Plasma proteins of wild-type Dahl salt-sensitive rats (rows 1–368 of 1105)

Blood plasma was collected from Dahl salt-sensitive rats, a strain that develops salt-dependent hypertension. These animals are wild type for Mlycd, the gene for malonyl-CoA decarboxylase, an enzyme that controls malonyl-CoA levels and thereby fatty acid oxidation. Plasma proteins were measured without depleting the most abundant ones.

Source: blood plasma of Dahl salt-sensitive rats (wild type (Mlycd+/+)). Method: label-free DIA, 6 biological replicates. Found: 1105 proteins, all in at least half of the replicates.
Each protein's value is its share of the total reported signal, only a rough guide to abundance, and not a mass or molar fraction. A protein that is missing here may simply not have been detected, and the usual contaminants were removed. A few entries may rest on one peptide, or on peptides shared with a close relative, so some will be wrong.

rank,id,protein_name,share (ppm)
1,Alb,Albumin,190000
2,A1m,Alpha-1-macroglobulin,90000
3,Tf,Serotransferrin,83000
4,Serpina1,Alpha-1-antiproteinase,46000
5,C3,Complement C3,39000
6,A1i3,Alpha-1-inhibitor 3,34000
7,Crp,C-reactive protein,27000
8,Hpx,Hemopexin,24000
9,Mug6,"C3 and PZP-like, alpha-2-macroglobulin domain containing 8",21000
10,Ttr,Transthyretin,21000
11,Fga,Fibrinogen alpha chain,20000
12,Ahsg,Alpha-2-HS-glycoprotein,20000
13,Fgg,Fibrinogen gamma chain,18000
14,Itih4,Inter-alpha-trypsin inhibitor heavy chain 4,17000
15,Fgb,Fibrinogen beta chain,14000
16,Igg-2a,Ig gamma-2A chain C region,14000
17,Vtn,Aa1018,13000
18,Serpina3c,"Serine (or cysteine) proteinase inhibitor, clade A, member 3C",12000
19,Mug2,Murinoglobulin-2,12000
20,Ces1c,Carboxylesterase 1C,11000
21,Mug1,Murinoglobulin-1,11000
22,Serpina3l,Serine protease inhibitor A3L,9100
23,Itih3,Inter-alpha-trypsin inhibitor heavy chain H3,8800
24,Fetub,Fetuin-B,8400
25,Plg,Plasminogen,8400
26,Cp,Ceruloplasmin,7600
27,P08932,T-kininogen 2,6600
28,Apoa1,Apolipoprotein A-I,6200
29,Hrg,Histidine-rich glycoprotein,5900
30,F2,Prothrombin,5700
31,Apoe,Apolipoprotein E,5400
32,Afm,Afamin,5300
33,AABR07060872.1,Ig-like domain-containing protein,5200
34,P20762,Ig gamma-2C chain C region,4900
35,Fn1,Fibronectin,4800
36,Map1,T-kininogen 1,4600
37,Serpina4,Serpin family A member 4,4600
38,ENSRNOG00000064589,Ig-like domain-containing protein,4500
39,Itih1,Inter-alpha-trypsin inhibitor heavy chain H1,3900
40,A0A8I5YC45,,3900
41,Serpina3m,Serine protease inhibitor A3M,3900
42,C9,Complement component C9,3800
43,Serpina3n,Serine protease inhibitor A3N,3700
44,Hp,Haptoglobin,3300
45,C4,Complement C4,3100
46,Serpinf2,Serpin family F member 2,3000
47,Apom,Apolipoprotein M,2800
48,Gpx3,Glutathione peroxidase 3,2800
49,Cfh,Complement factor H,2800
50,C4b,Complement C4B,2800
51,Pon1,Serum paraoxonase/arylesterase 1,2700
52,Gc,Vitamin D-binding protein,2600
53,Serpina6,Corticosteroid-binding globulin,2600
54,C5,Complement C5,2600
55,Serping1,Plasma protease C1 inhibitor,2600
56,Ambp,Protein AMBP,2500
57,Agt,Angiotensinogen,2400
58,Serpinc1,Antithrombin-III,2400
59,Gsn,Gelsolin,2200
60,P01836,"Ig kappa chain C region, A allele",2000
61,Apoh,Beta-2-glycoprotein 1,1900
62,Rbp4,Retinol-binding protein 4,1800
63,Gpld1,Phosphatidylinositol-glycan-specific phospholipase D,1700
64,Itih2,Inter-alpha-trypsin inhibitor heavy chain 2,1700
65,F10,Coagulation factor X,1700
66,Kng1,Kininogen-1,1500
67,Cpb2,Carboxypeptidase B2,1500
68,A0A8I6AK42,,1400
69,Cpn2,Carboxypeptidase N subunit 2,1300
70,Baz2a,Bromodomain adjacent to zinc finger domain protein 2B,1300
71,Igfals,Insulin-like growth factor-binding protein complex acid labile subunit,1300
72,P20759,Ig gamma-1 chain C region,1200
73,Apoa4,Apolipoprotein A-IV,1200
74,Apob,Apolipoprotein B-100,1100
75,Clu,Clusterin,1100
76,A0A8I5Y130,,1100
77,Mgam,Maltase-glucoamylase 2,980
78,F12,Coagulation factor XII,950
79,Igh-1a,Ig gamma-2B chain C region,950
80,Pglyrp2,Peptidoglycan recognition protein 2,940
81,Hbb,Hemoglobin subunit beta-1,930
82,P02761,Major urinary protein,920
83,C8a,Complement C8 alpha chain,900
84,C8b,Complement component C8 beta chain,880
85,C1s,Complement C1s subcomponent,860
86,ENSRNOG00000066380,Ig-like domain-containing protein,850
87,Lum,Lumican,830
88,A0A8I6ALW9,,780
89,A0A8J8XL70,,770
90,ENSRNOG00000067894,Ig-like domain-containing protein,740
91,ENSRNOG00000063148,Ig-like domain-containing protein,730
92,C4bpa,C4b-binding protein alpha chain,680
93,Atrn,Attractin,670
94,C1qc,Complement C1q subcomponent subunit C,660
95,Myo1g,Myosin IG,640
96,Lepr,Leptin receptor,610
97,Cpq,Carboxypeptidase Q,600
98,Igfbp3,Insulin-like growth factor-binding protein 3,600
99,Apoc2,Apolipoprotein C-II,600
100,A0A8I6AD89,,600
101,Zbed4,"Zinc finger, BED-type containing 4",590
102,Apoc1,Apolipoprotein C-I,590
103,Serpind1,Heparin cofactor 2,580
104,ENSRNOG00000070832,Ig-like domain-containing protein,550
105,Inhca,Inhibitor of carbonic anhydrase,550
106,F9,Coagulation factor IX,550
107,Hba1,Hemoglobin subunit alpha-1/2,500
108,C6,Complement component C6,490
109,Ighv3-72l1,Ig-like domain-containing protein,480
110,ENSRNOG00000065040,Ig-like domain-containing protein,470
111,ENSRNOG00000067079,Ig-like domain-containing protein,460
112,Apcs,Serum amyloid P-component,460
113,Pros1,Vitamin K-dependent protein S,450
114,AABR07065782.1,Ig-like domain-containing protein,450
115,C1qb,Complement C1q subcomponent subunit B,450
116,ENSRNOG00000066971,Ig-like domain-containing protein,420
117,ENSRNOG00000065855,Ig-like domain-containing protein,420
118,C2,Complement C2,410
119,A0A8I5ZM48,,400
120,F13b,Coagulation factor XIII B chain,400
121,ENSRNOG00000070812,Ig-like domain-containing protein,390
122,Selenop,Selenoprotein P,390
123,Serpina3k,Serine protease inhibitor A3K,390
124,AABR07034729.1,Ig-like domain-containing protein,380
125,Serpina10,Protein Z-dependent protease inhibitor,380
126,Azgp1,Zinc-alpha-2-glycoprotein,370
127,C1r,Complement C1r subcomponent,370
128,Klkb1,Plasma kallikrein,370
129,Igkv2-112l2,Immunoglobulin kappa variable 2-112 like 2,370
130,A2m,Alpha-2-macroglobulin,370
131,Cpn1,Carboxypeptidase N catalytic chain,360
132,ENSRNOG00000064041,Ig-like domain-containing protein,360
133,Vnn3,Vanin 3,360
134,Cfhr2l1,Cfh protein,330
135,Egfr,Receptor protein-tyrosine kinase,320
136,A0A8I6GEK5,,310
137,Masp2,Mannan-binding lectin serine protease 2,310
138,Ctsb,Cathepsin B,290
139,Proz,Vitamin K-dependent protein Z,260
140,Cfd,Complement factor D,240
141,A0A8I6AE55,,240
142,Mst1,Hepatocyte growth factor-like protein,240
143,B2m,Beta-2-microglobulin,240
144,F11,Coagulation factor XI,240
145,A0A8I6G8Z3,,230
146,A0A8I6A9G4,,230
147,Fcn1,Ficolin-1,230
148,D3ZPL2,,230
149,Mbl1,Mannose-binding protein A,220
150,Ecm1,Extracellular matrix protein 1,210
151,Apoa2,Apolipoprotein A-II,210
152,Icoslg,Inducible T-cell co-stimulator ligand,210
153,Q5M890,,200
154,Il1rap,Interleukin-1 receptor accessory protein,200
155,Actc1/Acta1,"Actin, alpha cardiac muscle 1",200
156,A0A8I5ZU41,,200
157,A0A8I5ZQ09,,200
158,A0A8I5Y7P7,,200
159,ENSRNOG00000063340,Ig-like domain-containing protein,200
160,Slc39a8,Metal cation symporter ZIP8,190
161,ENSRNOG00000071026,Ig-like domain-containing protein,190
162,Igkvl15,Immunoglobulin kappa variable like 15,190
163,Orm1,Alpha-1-acid glycoprotein,190
164,Cfi,Complement factor I,190
165,Jchain,Joining chain of multimeric IgA and IgM,180
166,Fbln1,Fibulin-1,180
167,ENSRNOG00000068499,Ig-like domain-containing protein,180
168,AABR07061001.1,Ig-like domain-containing protein,180
169,Actb/Actg1,"Actin, cytoplasmic 1",180
170,Proc,Vitamin K-dependent protein C,170
171,F13a1,Coagulation factor XIII A chain,170
172,ENSRNOG00000070159,Ig-like domain-containing protein,170
173,A0A8I6AI27,,160
174,Col1a1,Collagen alpha-1(I) chain,160
175,F5,Coagulation factor V,160
176,ENSRNOG00000069193,Ig-like domain-containing protein,150
177,A0A8I5YBI0,,150
178,ENSRNOG00000070415,Ig-like domain-containing protein,140
179,A0A8I6A583,,140
180,AABR07065814.2,Ig-like domain-containing protein,130
181,Hgfac,Hepatocyte growth factor activator serine protease,130
182,Tgfbi,Transforming growth factor-beta-induced protein ig-h3,130
183,A0A8I6AIU4,,130
184,ENSRNOG00000064886,Ig-like domain-containing protein,130
185,A0A8I5ZVJ7,,130
186,ENSRNOG00000065283,Ig-like domain-containing protein,120
187,Apoc3,Apolipoprotein C-III,120
188,P11517,Hemoglobin subunit beta-2,120
189,A0A8I6ACJ3,,120
190,Serpina11,Serpin A11,120
191,Thbs4,Thrombospondin-4,120
192,Sod3,Extracellular superoxide dismutase [Cu-Zn],120
193,Pepd,Xaa-Pro dipeptidase,110
194,Apoc4,Apolipoprotein C-IV,110
195,Lcat,Phosphatidylcholine-sterol acyltransferase,110
196,A0A8I6ACW2,,110
197,ENSRNOG00000068649,Ig-like domain-containing protein,110
198,A0A8I6ASK6,,110
199,C4bpb,C4b-binding protein beta chain,100
200,Ptprf,Receptor-type tyrosine-protein phosphatase F,100
201,D3ZC54,,100
202,A0A8I6AAJ5,,100
203,A0A8I6AHV2,,100
204,Loxl1,protein-lysine 6-oxidase,99
205,ENSRNOG00000063277,Ig-like domain-containing protein,98
206,ENSRNOG00000064085,Ig-like domain-containing protein,98
207,Pltp,Phospholipid transfer protein,97
208,Xdh,Xanthine dehydrogenase/oxidase,97
209,A0A8I6AQ74,,97
210,C1qa,Complement C1q subcomponent subunit A,96
211,A0A8I6A9W1,,96
212,Idh1,Isocitrate dehydrogenase [NADP] cytoplasmic,96
213,F1M7B3,,96
214,AABR07034730.2,Ig-like domain-containing protein,91
215,Nap1l6,Nucleosome assembly protein 1 like 6,90
216,Postn,Periostin,88
217,ENSRNOG00000064697,Ig-like domain-containing protein,87
218,Btd,Biotinidase,85
219,Clec11a,C-type lectin domain family 11 member A,84
220,ENSRNOG00000067516,Ig-like domain-containing protein,82
221,Sod1,Superoxide dismutase [Cu-Zn],82
222,Man1a1,"alpha-1,2-Mannosidase",81
223,Tfrc,Transferrin receptor protein 1,81
224,ENSRNOG00000068347,Ig-like domain-containing protein,80
225,Cfhr2,Complement factor H-related 2,79
226,Psap,Prosaposin,78
227,Cfhr1,Complement factor H-related 1,77
228,Mfap4,Microfibril associated protein 4,77
229,ENSRNOG00000067603,Ig-like domain-containing protein,76
230,Lonp1,"Lon protease homolog, mitochondrial",75
231,Pi16,Peptidase inhibitor 16,74
232,ENSRNOG00000070816,Ig-like domain-containing protein,72
233,Lipo1,Lipase,70
234,Albfm1,Albumin superfamily member 1,69
235,ENSRNOG00000066590,Ig-like domain-containing protein,69
236,Igkv2-112l1,Ig-like domain-containing protein,68
237,Igfbp4,Insulin-like growth factor-binding protein 4,67
238,AABR07034730.3,Ig-like domain-containing protein,65
239,Igkv5-45l1,Immunoglobulin kappa chain variable 5-45 like 1,64
240,Ca2,Carbonic anhydrase 2,64
241,Ganab,Glucosidase II alpha subunit,63
242,A0A8I6AA60,,63
243,ENSRNOG00000065191,Ig-like domain-containing protein,63
244,Serpina16,"Serine (or cysteine) peptidase inhibitor, clade A (alpha-1 antiproteinase, antitrypsin), member 16",63
245,F7,Coagulation factor VII,61
246,Reln,Reelin,61
247,Q5M7T7,,60
248,ENSRNOG00000063672,Ig-like domain-containing protein,59
249,A0A8I5ZTK7,,57
250,Pcsk9,Proprotein convertase subtilisin/kexin type 9,55
251,Fcgbp,Mucin-2,55
252,ENSRNOG00000071091,Ig-like domain-containing protein,53
253,Flt4,Vascular endothelial growth factor receptor 3,52
254,ENSRNOG00000066892,Immunoglobulin V-set domain-containing protein,52
255,Aldob,Fructose-bisphosphate aldolase B,50
256,Efemp1,EGF-containing fibulin-like extracellular matrix protein 1,50
257,H4c2,Histone H4,49
258,Fgl1,Fibrinogen-like protein 1,49
259,Pkm,Pyruvate kinase PKM,49
260,A1bg,Alpha-1B-glycoprotein,49
261,Minpp1,Multiple inositol polyphosphate phosphatase 1,49
262,Fabp1,"Fatty acid-binding protein, liver",49
263,Habp2,Factor VII-activating protease,48
264,Rnase4,Ribonuclease 4,47
265,ENSRNOG00000065690,Ig-like domain-containing protein,47
266,A0A8I6AFL1,,46
267,Mbl2,Mannose-binding protein C,44
268,A0A8I5ZS25,,43
269,A0A0G2K9Z5,,43
270,Itprid1,ITPR interacting domain containing 1,43
271,Aldoa,Fructose-bisphosphate aldolase A,43
272,Psmb6,Proteasome subunit beta type-6,41
273,A0A8I6ARR5,,40
274,Masp1,Mannan-binding lectin serine protease 1,40
275,Ppic,Peptidyl-prolyl cis-trans isomerase,40
276,A0A8I6A6W7,,40
277,ENSRNOG00000070192,Ig-like domain-containing protein,39
278,A0A8I6G5W0,,39
279,C1rl,Complement C1r subcomponent-like protein,38
280,Ncam1,Neural cell adhesion molecule 1,38
281,Ctsa,Carboxypeptidase,37
282,Vcl,Vinculin,37
283,Ighl9,Ig-like domain-containing protein,35
284,F1LVL9,Scavenger receptor cysteine-rich domain-containing protein DMBT1,35
285,ENSRNOG00000063035,Ig-like domain-containing protein,34
286,Adgrf5,Adhesion G protein-coupled receptor F5,34
287,Plxdc2,Plexin domain containing 2,34
288,Pigr,Polymeric immunoglobulin receptor,34
289,Lap3,Cytosol aminopeptidase,34
290,Cd44,CD44 antigen,34
291,Cfhr4,Complement factor H-related 4,33
292,ENSRNOG00000062976,Ig-like domain-containing protein,33
293,Col1a2,Collagen alpha-2(I) chain,32
294,Psma4,Proteasome subunit alpha type-4,32
295,Chga,Chromogranin-A,32
296,A0A8I6AEB7,,32
297,ENSRNOG00000063707,Ig-like domain-containing protein,31
298,A0A8I6AAX0,,31
299,Ca3,Carbonic anhydrase 3,31
300,ENSRNOG00000071049,Ig-like domain-containing protein,31
301,Gp1ba,Platelet glycoprotein Ib alpha chain,31
302,H6pd,GDH/6PGL endoplasmic bifunctional protein,31
303,A0A8I6ARZ2,,30
304,A0A8I5ZPG7,,30
305,Hspa5,Endoplasmic reticulum chaperone BiP,30
306,Psma5,Proteasome subunit alpha type-5,29
307,Psmb4,Proteasome subunit beta type-4,29
308,Ces2e,Pyrethroid hydrolase Ces2e,29
309,Col6a1,Collagen alpha-1(VI) chain,29
310,A0A8I6AC05,,28
311,Dpt,Dermatopontin,28
312,A0A0G2JZL1,,27
313,Psmb1,Proteasome subunit beta type-1,27
314,A0A0G2JY98,,27
315,Leg1,Liver enriched gene 1,27
316,Cst3,Cystatin-C,27
317,Oaf,Out at first protein homolog,27
318,ENSRNOG00000068022,Ig-like domain-containing protein,27
319,ENSRNOG00000065459,Ig-like domain-containing protein,27
320,Igkvl7,Immunoglobulin kappa variable like 7,26
321,Fbln5,Fibulin-5,26
322,Psma1,Proteasome subunit alpha type-1,26
323,Psmb9,Proteasome subunit beta type-9,26
324,H3-3b,Histone H3.3,26
325,Rarres1,Retinoic acid receptor responder (Tazarotene induced) 1,26
326,Mc5r,Melanocortin receptor 5,26
327,Vcam1,Vascular cell adhesion protein 1,25
328,Serpinb7,Serpin B7,25
329,Psma3,Proteasome subunit alpha type-3,25
330,Apod,Apolipoprotein D,25
331,Gapdh,Glyceraldehyde-3-phosphate dehydrogenase,25
332,A0A8I6AMS5,,24
333,D3ZUU6,,24
334,Lbp,Lipopolysaccharide-binding protein,24
335,A0A8I6AM09,,24
336,A0A8I6GLU1,,24
337,ENSRNOG00000064789,Ig-like domain-containing protein,24
338,Inhbc,Inhibin beta C chain,24
339,Psma7,Proteasome subunit alpha type-7,24
340,Psmb3,Proteasome subunit beta type-3,24
341,Itgb1,Integrin beta-1,23
342,Rgn,Regucalcin,23
343,ENSRNOG00000070662,Ig-like domain-containing protein,23
344,Prg4,Proteoglycan 4,22
345,A0A8I5Y9R1,,22
346,Psmb2,Proteasome subunit beta type-2,22
347,Pf4,Platelet factor 4,22
348,H2aj,Histone H2A.J,22
349,D3ZWD9,,21
350,Pvalb,Parvalbumin alpha,21
351,B0BNH1,,21
352,A0A0G2K0I6,,21
353,Psmb5,Proteasome subunit beta type-5,21
354,Lyz1,Lysozyme C-1,21
355,Ghr,Growth hormone receptor,21
356,St6gal1,"Beta-galactoside alpha-2,6-sialyltransferase 1",21
357,A0A8I6GF53,,21
358,A0A8I6AUZ6,,20
359,Apmap,Adipocyte plasma membrane-associated protein,20
360,A0A8I6AJ98,,19
361,Pon3,Serum paraoxonase/lactonase 3,19
362,Krt8,"Keratin, type II cytoskeletal 8",19
363,ENSRNOG00000068908,Ig-like domain-containing protein,19
364,Pgm1,Phosphoglucomutase-1,19
365,Igfbp6,Insulin-like growth factor-binding protein 6,19
366,Apof,Apolipoprotein F,19
367,Enpp2,Autotaxin,19
368,Mmp2,72 kDa type IV collagenase,19

Albumin, transferrin, the rodent macroglobulin protease inhibitors, serpins, complement and fibrinogen chains make up the top of the list, as is typical of undepleted plasma. C-reactive protein circulates at high baseline levels in rats, so its prominence need not indicate inflammation.